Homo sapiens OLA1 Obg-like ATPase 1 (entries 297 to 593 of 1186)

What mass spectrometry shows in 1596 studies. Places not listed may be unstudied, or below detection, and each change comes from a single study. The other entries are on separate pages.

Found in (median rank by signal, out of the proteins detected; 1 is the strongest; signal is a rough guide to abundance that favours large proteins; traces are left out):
• P12-ICHIKAWA cells [#400 of 3300 (1 study)]
• MOLT-16 cells [#410 of 3400 (1 study)]
• leukemic stem/progenitor cells [#620 of 7800 (1 study)]
• AC16 cells [#570 of 6500 (2 studies, 520 to 610)]
• diffuse intrinsic pontine glioma cells [#360 of 2600 (1 study)]
• SW48 cells [#410 of 3400 (1 study)]
• OCI-AML3 cells [#500 of 5100 (2 studies, 420 to 590)]
• T47D cells [#460 of 4300 (8 studies, middle half 370 to 720)]
• Hs68 cells [#240 of 1200 (1 study)]
• LOUCY cells [#430 of 3600 (1 study)]
• frontal cortex [#420 of 3500 (6 studies, 300 to 1100)]
• platelets [#410 of 3300 (6 studies, 280 to 1500)]
• cultured breast cell line [#600 of 6900 (1 study)]
• NCI-H23 cells [#530 of 5400 (2 studies, 310 to 750)]
• pericytes (Homo sapiens with Human immunodeficiency virus 1 with Severe acute respiratory syndrome coronavirus 2) [#580 of 6500 (1 study)]
• JHOC-5 cells [#600 of 6900 (2 studies, 280 to 910)]
• pancreatic stellate cells [#380 of 2800 (2 studies, 370 to 380)]
• pericytes [#580 of 6500 (1 study)]
• HD-MB03 cells [#470 of 4300 (2 studies, 330 to 620)]
• SH-SY5Y cells [#610 of 7100 (16 studies, middle half 450 to 700)]
• ME-1 cells [#550 of 5800 (1 study)]
• UMRC-2 cells [#360 of 2400 (1 study)]
• bone marrow reticulocytes [#300 of 1700 (1 study)]
• cerebral organoids [#540 of 5400 (9 studies, middle half 410 to 560)]
• left ventricle [#520 of 5000 (5 studies, 490 to 1200)]
• CD34+ hematopoietic stem/progenitor cells [#610 of 7000 (1 study)]
• PANC-1 and stellate cell co-culture [#340 of 2200 (1 study)]
• NT2-D1 cells [#510 of 4800 (1 study)]
• CHLA-266 cells [#390 of 2700 (1 study)]
• HEL cells [#550 of 5500 (1 study)]
• RCC4 cells [#590 of 6300 (1 study)]
• SiHa cells (Homo sapiens with Human papillomavirus type 16) [#460 of 3900 (1 study)]
• exocrine pancreas [#570 of 5800 (2 studies, 390 to 740)]
• pericytes (Homo sapiens with Severe acute respiratory syndrome coronavirus 2) [#600 of 6500 (1 study)]
• LN-229 cells [#400 of 2900 (1 study)]
• neural stem cell spheroids [#380 of 2600 (1 study)]
• UM-UC-3 cells [#480 of 4100 (2 studies, 430 to 530)]
• blood platelets [#380 of 2600 (4 studies, 330 to 470)]
• OE33 cells [#500 of 4600 (2 studies, 420 to 590)]
• CFPAC-1 cells [#350 of 2200 (2 studies, 310 to 390)]
• LX-2 cells [#640 of 7300 (2 studies, 490 to 790)]
• THP-1 cells (Homo sapiens with Mycobacterium marinum) [#410 of 3100 (1 study)]
• RPE1 cells [#410 of 3000 (5 studies, 160 to 670)]
• SK-N-BE(2) cells [#610 of 6600 (2 studies, 480 to 730)]
• LP-1 cells [#680 of 8100 (1 study)]
• SW480 and SW620 cells [#460 of 3700 (1 study)]
• MelJuSo cells [#540 of 5000 (2 studies, 420 to 660)]
• cholangiocytes [#660 of 7500 (1 study)]
• MCF7-TR cells [#430 of 3100 (1 study)]
• Merkel cell carcinoma xenograft tumor (Homo sapiens with Mus musculus) [#790 of 11000 (1 study)]
• jejunal enteroids [#630 of 6700 (1 study)]
• T-REx-293 cells [#650 of 7100 (2 studies, 630 to 660)]
• HBEC3-KT cells [#520 of 4600 (1 study)]
• A375 cells [#580 of 5600 (16 studies, middle half 480 to 700)]
• pluripotent stem cells [#580 of 5600 (1 study)]
• MFM223 and MDA-MB-231 cells [#640 of 6900 (1 study)]
• NCI-H929 cells [#710 of 8500 (1 study)]
• KARPAS-45 cells [#450 of 3400 (1 study)]
• Calu-3 cells [#670 of 7400 (2 studies, 420 to 920)]
• embryoid bodies [#660 of 7200 (1 study)]
• NCI-H1650 cells [#450 of 3300 (1 study)]
• C1R cells [#370 of 2200 (1 study)]
• iPSC-derived neural stem cells (Homo sapiens with Zika virus) [#300 of 1500 (1 study)]
• medulloblastoma [#690 of 7700 (2 studies, 430 to 940)]
• Hs 766T cells [#390 of 2400 (2 studies, 370 to 400)]
• LPS141 cells [#640 of 6600 (1 study)]
• pancreatic neuroendocrine neoplasm [#660 of 7000 (1 study)]
• PC-3 and PC-3M cells [#410 of 2600 (1 study)]
• lentoid bodies [#740 of 8700 (1 study)]
• DU145 cells [#630 of 6200 (2 studies, 420 to 830)]
• endothelial cells [#520 of 4300 (1 study)]
• soleus muscle [#540 of 4700 (2 studies, 300 to 790)]
• aortic endothelial cells [#620 of 6100 (2 studies, 540 to 710)]
• right ventricle myocardium [#410 of 2600 (1 study)]
• head and neck squamous cell carcinoma tumor [#770 of 9200 (1 study)]
• brain organoids (Homo sapiens with Oropouche virus) [#580 of 5200 (1 study)]
• osteoblasts [#680 of 7100 (1 study)]
• A549 cells (Homo sapiens with Severe acute respiratory syndrome coronavirus 2) [#510 of 4100 (4 studies, 320 to 760)]
• A1847 cells [#540 of 4400 (1 study)]
• iPSC-derived dopaminergic neurons [#760 of 8800 (1 study)]
• BT-549 cells [#620 of 5900 (4 studies, 340 to 830)]
• cancer-associated fibroblasts [#670 of 6700 (2 studies, 640 to 690)]
• HCCLM3 cells [#620 of 5800 (1 study)]
• pancreatic cancer cell lines [#480 of 3500 (1 study)]
• intrahepatic cholangiocarcinoma cell lines [#420 of 2700 (1 study)]
• iPS cells [#470 of 3400 (5 studies, 430 to 540)]
• Huh7 cells [#660 of 6500 (14 studies, middle half 510 to 850)]
• JeKo-1 cells [#610 of 5500 (1 study)]
• keratinocytes [#530 of 4100 (6 studies, 320 to 1100)]
• MRC-5 cells [#490 of 3500 (1 study)]
• MOLM-13 cells [#580 of 4800 (4 studies, 450 to 640)]
• C3A cells [#490 of 3400 (1 study)]
• intervertebral disc [#310 of 1400 (1 study)]
• podocytes [#430 of 2700 (2 studies, 420 to 440)]
• HPAC cells [#410 of 2400 (3 studies, 300 to 530)]
• KBM-7 cells [#730 of 7500 (1 study)]
• MEL202 R625G-DEG cells [#740 of 7900 (1 study)]
• HUVEC [#650 of 6000 (7 studies, 320 to 810)]
• skeletal muscle [#390 of 2100 (17 studies, middle half 360 to 480)]
• medulla oblongata [#460 of 2900 (1 study)]
• brain microvascular endothelial cells [#590 of 4900 (5 studies, 540 to 720)]
• 451Lu cells [#530 of 4000 (1 study)]
• HK-2 cells (Homo sapiens with Severe acute respiratory syndrome coronavirus 2) [#560 of 4300 (1 study)]
• hCMEC/D3 cells [#630 of 5500 (2 studies, 530 to 740)]
• substantia nigra [#490 of 3200 (4 studies, 260 to 1200)]
• iPSC-derived retinal pigment epithelium [#740 of 7600 (1 study)]
• blood [#260 of 950 (3 studies, 260 to 360)]
• bone marrow mesenchymal stem cells [#540 of 4000 (3 studies, 490 to 640)]
• HPB-ALL cells [#490 of 3200 (1 study)]
• dental pulp stem cells [#570 of 4400 (1 study)]
• H1299 cells [#740 of 7300 (3 studies, 97 to 1100)]
• C-28/I2 cells [#540 of 3800 (1 study)]
• stem cell-derived islets [#590 of 4700 (1 study)]
• stem cell-derived cardiomyocyte aggregates [#540 of 4000 (1 study)]
• HFF-1 cells [#590 of 4700 (4 studies, 450 to 710)]
• CA1 region of hippocampus [#630 of 5300 (1 study)]
• cortical neurons [#410 of 2200 (1 study)]
• bone marrow stromal cells [#460 of 2800 (2 studies, 400 to 530)]
• H4 cells [#630 of 5100 (1 study)]
• left atrium [#640 of 5300 (1 study)]
• colon organoids [#510 of 3300 (3 studies, 400 to 840)]
• HPNE cells [#620 of 4900 (1 study)]
• bladder cancer cell lines [#610 of 4900 (1 study)]
• HaCaT cells [#410 of 2200 (10 studies, middle half 380 to 560)]
• DAOY cells [#680 of 5900 (2 studies, 520 to 830)]
• NCI-H1975 cells [#650 of 5500 (2 studies, 620 to 690)]
• temporal lobe [#540 of 3800 (1 study)]
• A549-ACE2 cells [#670 of 5700 (3 studies, 320 to 690)]
• UPMM3 cells [#510 of 3200 (1 study)]
• bone marrow mesenchymal progenitor cells [#530 of 3500 (1 study)]
• mitral valve [#490 of 3000 (1 study)]
• right atrium [#650 of 5200 (2 studies, 600 to 710)]
• BJ-5ta cells [#720 of 6400 (1 study)]
• HSB-2 cells [#520 of 3300 (1 study)]
• HMC3 cells [#810 of 8100 (2 studies, 270 to 1400)]
• ACH-3P cells [#460 of 2600 (1 study)]
• Tig120 fibroblasts [#540 of 3500 (1 study)]
• ERα-CALUX cells [#630 of 4700 (1 study)]
• QBI-293 cells [#760 of 7000 (1 study)]
• hepatic progenitor cells [#530 of 3400 (1 study)]
• choroid plexus organoids [#730 of 6300 (1 study)]
• RERF-LC-KJ cells [#520 of 3300 (1 study)]
• Huh7 cells (Homo sapiens with SARS coronavirus) [#740 of 6500 (1 study)]
• tumor pericytes [#690 of 5600 (1 study)]
• A549-ACE2 cells (Homo sapiens with Severe acute respiratory syndrome-related coronavirus) [#700 of 5700 (1 study)]
• testis [#700 of 5700 (1 study)]
• SUP-T1 cells [#480 of 2700 (2 studies, 420 to 540)]
• iPSC-derived cardiomyocyte differentiation culture [#610 of 4400 (1 study)]
• teratoma [#540 of 3400 (1 study)]
• LNCaP-abl cells [#400 of 1900 (1 study)]
• lymphoblastoid cells [#560 of 3600 (2 studies, 500 to 620)]
• intestinal organoid monolayers (Homo sapiens with microbial community) [#740 of 6300 (1 study)]
• LGG275 astrocytoma cells [#680 of 5300 (1 study)]
• ABC-1 cells [#540 of 3300 (1 study)]
• neuroblastoma cells [#490 of 2700 (2 studies, 450 to 530)]
• pancreatic islets [#640 of 4700 (3 studies, 520 to 820)]
• retina [#600 of 4100 (2 studies, 530 to 670)]
• exocrine pancreas parenchyma [#470 of 2500 (1 study)]
• UPMM2 cells [#520 of 3000 (1 study)]
• internal thoracic artery endothelial cells [#520 of 3000 (1 study)]
• prostate tumor xenograft [#370 of 1500 (1 study)]
• dorsolateral prefrontal cortex [#500 of 2800 (1 study)]
• Hs 578T cells [#710 of 5600 (2 studies, 340 to 1100)]
• mural thrombus [#400 of 1700 (1 study)]
• ALL-SIL cells [#550 of 3300 (1 study)]
• peripheral blood leukocytes [#610 of 4100 (1 study)]
• pheochromocytoma cells [#570 of 3600 (1 study)]
• gastric tumor tissue [#370 of 1500 (1 study)]
• SeAx cells [#560 of 3500 (1 study)]
• HMEC-1 cells [#550 of 3300 (1 study)]
• Huh7 cells (Homo sapiens with MERS coronavirus) [#790 of 6900 (1 study)]
• melanoma [#820 of 7300 (3 studies, 540 to 1100)]
• giant cell tumor of bone cells [#810 of 7000 (1 study)]
• NT2 cells [#750 of 6100 (2 studies, 580 to 920)]
• A549 cells (Homo sapiens with Human adenovirus C serotype 5) [#720 of 5600 (1 study)]
• HFF-1 cells (Homo sapiens with Monkeypox virus) [#530 of 3000 (1 study)]
• granulosa cells [#610 of 4000 (4 studies, 400 to 780)]
• 786-O cells [#430 of 1900 (2 studies, 290 to 560)]
• lung microvascular endothelial cells [#660 of 4600 (1 study)]
• cerebellum [#600 of 3700 (5 studies, 400 to 810)]
• neuroepithelial stem cells [#560 of 3200 (1 study)]
• MDA-MB-436 cells [#400 of 1600 (1 study)]
• bronchial epithelial cells [#600 of 3700 (3 studies, 460 to 860)]
• MKN cells [#470 of 2200 (1 study)]
• WM-266-4 cells [#490 of 2500 (1 study)]
• umbilical vein endothelial cells [#640 of 4100 (6 studies, 360 to 1400)]
• cortical plate [#510 of 2600 (1 study)]
• iPSC-derived cardiac cells [#830 of 6800 (1 study)]
• glioblastoma tumor [#560 of 3100 (1 study)]
• hippocampus [#650 of 4100 (4 studies, 340 to 690)]
• liver sinusoidal endothelial cells [#840 of 6800 (1 study)]
• prostate cancer cells [#680 of 4500 (4 studies, 310 to 2100)]
• iPSC-derived astrocytes [#840 of 6800 (4 studies, 310 to 1400)]
• HFF-1 cells (Homo sapiens with Human betaherpesvirus 5) [#720 of 5100 (1 study)]
• RPTEC/TERT1 cells [#590 of 3300 (2 studies, 540 to 640)]
• RT-112 cells [#520 of 2600 (2 studies, 320 to 710)]
• prostate cancer organoids [#860 of 7100 (1 study)]
• H441 cells [#890 of 7600 (3 studies, 380 to 1800)]
• Patu-T cells [#540 of 2800 (1 study)]
• esophageal epithelium [#520 of 2500 (1 study)]
• skin tumor [#840 of 6500 (1 study)]
• Jurkat cells [#800 of 5900 (18 studies, middle half 540 to 1000)]
• Burkitt lymphoma tumor [#720 of 4900 (1 study)]
• SUIT-2.028 cells [#440 of 1700 (1 study)]
• BT40 cells [#710 of 4600 (1 study)]
• breast tumor [#590 of 3200 (9 studies, middle half 550 to 680)]
• TIG-3 cells [#850 of 6700 (1 study)]
• Capan-2 cells [#520 of 2400 (3 studies, 320 to 1100)]
• bone marrow leukemic blasts [#490 of 2200 (1 study)]
• urothelial tumoroids [#650 of 3800 (1 study)]
• bone marrow mesenchymal stromal cells [#740 of 4800 (2 studies, 340 to 1100)]
• liver metastasis [#890 of 7000 (1 study)]
• skin fibroblasts [#660 of 3900 (8 studies, middle half 580 to 880)]
• LN-18 cells [#510 of 2300 (1 study)]
• ChiPS4 cells [#660 of 3900 (1 study)]
• medulloblastoma tumor [#970 of 8300 (1 study)]
• sensorimotor cortex [#610 of 3200 (1 study)]
• fibroblasts [#810 of 5700 (6 studies, 360 to 1200)]
• TT cells [#960 of 8100 (1 study)]
• endometrium [#680 of 4000 (1 study)]
• 2102Ep cells [#610 of 3200 (1 study)]
• CD8+ CAR-T cells [#860 of 6400 (1 study)]
• ovarian tumor [#930 of 7300 (3 studies, 540 to 1100)]
• NUGC cells [#510 of 2200 (1 study)]
• pelvis bone marrow [#800 of 5500 (1 study)]
• bronchoalveolar lavage fluid [#620 of 3200 (2 studies, 520 to 710)]
• urothelial tumor cells [#660 of 3700 (1 study)]
• white matter [#550 of 2600 (5 studies, 330 to 640)]
• skin organoid epidermis [#920 of 7100 (1 study)]
• epidermis of skin equivalent [#660 of 3700 (1 study)]
• middle temporal gyrus [#620 of 3200 (1 study)]
• RH36 cells [#710 of 4300 (1 study)]
• olfactory bulb [#600 of 3000 (2 studies, 500 to 710)]
• hepatocyte-like cells [#630 of 3300 (1 study)]
• H9 embryonic stem cells [#740 of 4600 (1 study)]
• H292 cells [#450 of 1700 (1 study)]
• gingival crevicular fluid (Homo sapiens with microbial community) [#550 of 2500 (1 study)]
• temporal cortex [#760 of 4800 (2 studies, 660 to 870)]
• low-density neutrophils [#630 of 3200 (1 study)]
• pancreatic cancer cells [#880 of 6300 (3 studies, 350 to 2100)]
• colorectal tumor [#700 of 4000 (5 studies, 380 to 930)]
• cultured adipocytes [#860 of 6000 (1 study)]
• brainstem [#700 of 4000 (1 study)]
• MDA-MB-415 cells [#700 of 4000 (1 study)]
• WPMY-1 cells [#620 of 3100 (1 study)]
• MUTZ-3 cells [#720 of 4200 (1 study)]
• retinal pigment epithelium [#940 of 7100 (1 study)]
• acute myeloid leukemia cells [#730 of 4300 (1 study)]
• U-87 MG cells [#800 of 5200 (4 studies, 450 to 890)]
• glioblastoma [#660 of 3400 (8 studies, middle half 540 to 680)]
• Expi293F cells [#660 of 3400 (1 study)]
• vertebra [#860 of 5700 (1 study)]
• peripheral blood leukemia cells [#850 of 5600 (3 studies, 790 to 1000)]
• H460 cells [#780 of 4800 (2 studies, 350 to 1200)]
• peripheral blood mononuclear cells [#880 of 5900 (5 studies, 360 to 1000)]
• urinary bladder [#630 of 3100 (2 studies, 280 to 980)]
• NCI-H838 cells [#640 of 3100 (1 study)]
• nasal epithelium ALI culture [#750 of 4300 (1 study)]
• jejunal mucosa [#920 of 6400 (1 study)]
• thrombus [#480 of 1800 (2 studies, 320 to 640)]
• perirhinal cortex [#800 of 4900 (1 study)]
• 92-1 cells [#620 of 2900 (1 study)]
• dermal fibroblasts [#840 of 5300 (10 studies, middle half 620 to 1000)]
• C-33 A cells [#430 of 1400 (1 study)]
• myoblasts [#600 of 2700 (2 studies, 460 to 740)]
• nasal epithelium ALI culture (Homo sapiens with Severe acute respiratory syndrome coronavirus 2) [#770 of 4300 (1 study)]
• cerebellar cortex [#390 of 1100 (2 studies, 250 to 540)]
• pleura [#870 of 5500 (1 study)]
• chronic lymphocytic leukemia cells [#730 of 3800 (3 studies, 670 to 890)]
• iPSC-derived skeletal muscle cells [#400 of 1200 (1 study)]
• iPSC-derived microglia [#810 of 4800 (4 studies, 720 to 1100)]
• OVCAR-3 cells [#1000 of 7300 (3 studies, 260 to 2100)]
• tumor [#930 of 6200 (1 study)]
• myocardium [#630 of 2800 (1 study)]
• JJN-3 cells [#1100 of 8400 (1 study)]
• metastatic pancreatic ductal adenocarcinoma tumor [#990 of 7000 (1 study)]
• epidermal keratinocytes [#640 of 2900 (3 studies, 340 to 1700)]
• interventricular septum [#880 of 5400 (1 study)]
• cytotrophoblast progenitor cells [#640 of 2900 (1 study)]
• foreskin fibroblasts [#650 of 3000 (3 studies, 400 to 710)]
• microglia [#1000 of 7200 (1 study)]
• heart left ventricle [#670 of 3100 (5 studies, 260 to 1000)]
• HFE cells [#490 of 1700 (1 study)]
• tear fluid [#630 of 2700 (6 studies, 320 to 840)]
• pancreas [#720 of 3600 (6 studies, 600 to 1200)]
• B-ALL cells [#520 of 1800 (1 study)]
• SK-MEL-239 cells [#840 of 4700 (1 study)]
• ovarian carcinoma [#810 of 4400 (1 study)]
• 3D intestinal model (Homo sapiens with Entamoeba histolytica) [#430 of 1200 (1 study)]
• kidney tubules [#860 of 5000 (1 study)]
• motor cortex [#680 of 3000 (1 study)]
• EBC-1 cells [#870 of 5000 (2 studies, 790 to 950)]
• anterior lens capsule [#910 of 5500 (1 study)]
• type 2 skeletal muscle fibers [#540 of 1900 (1 study)]
• IMR-90 cells [#1100 of 7500 (1 study)]
• coronary artery endothelial cells [#780 of 3900 (4 studies, 570 to 2000)]
• coronary artery smooth muscle cells [#750 of 3600 (2 studies, 670 to 830)]